**Os04g0662800, Os04g0662800 protein, Oryza sativa [Q0J9B4]**

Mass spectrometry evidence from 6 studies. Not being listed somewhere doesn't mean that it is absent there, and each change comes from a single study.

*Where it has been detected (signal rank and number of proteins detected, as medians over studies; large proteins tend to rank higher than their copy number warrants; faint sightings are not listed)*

- shoot (Oryza sativa with Rhizoctonia solani)	#780 of 4300 (1 study)
- shoot	#850 of 4300 (1 study)
- cultured cells	#940 of 1900 (1 study)
- seed	#2800 of 6000 (1 study)
- leaf	#3300 of 7700 (4 studies, 2800 to 5500)